NP_001182041.1 (protein disulfide-isomerase A3 precursor), Sus scrofa

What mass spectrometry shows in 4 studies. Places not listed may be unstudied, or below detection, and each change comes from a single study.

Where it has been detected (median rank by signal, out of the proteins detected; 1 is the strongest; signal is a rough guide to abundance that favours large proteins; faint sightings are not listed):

* muscle satellite cells  rank 80 of 2700 (1 study)
* mandibular alveolar bone  rank 56 of 400 (1 study)
* maxillary alveolar bone  rank 68 of 430 (1 study)
* skeletal muscle  rank 190 of 1800 (2 studies, 170 to 220)
* skeletal muscle (upper arm)  rank 190 of 1600 (1 study)
* skeletal muscle (thigh)  rank 190 of 1700 (1 study)
* heart  rank 210 of 1300 (2 studies, 190 to 230)
* triceps brachii muscle  rank 270 of 950 (1 study)
* biceps femoris muscle  rank 260 of 910 (1 study)

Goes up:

* skeletal muscle of domestic pigs | DMD exon 52 deletion vs wild type, younger than 1 week | 1.9x (n=4)
* skeletal muscle of domestic pigs | DMD exon 52 deletion vs wild type, 4 months old | 3.4x (n=4)
* skeletal muscle of domestic pigs | DMD exon 52 deletion vs wild type, older than 6 months | 11x (n=2)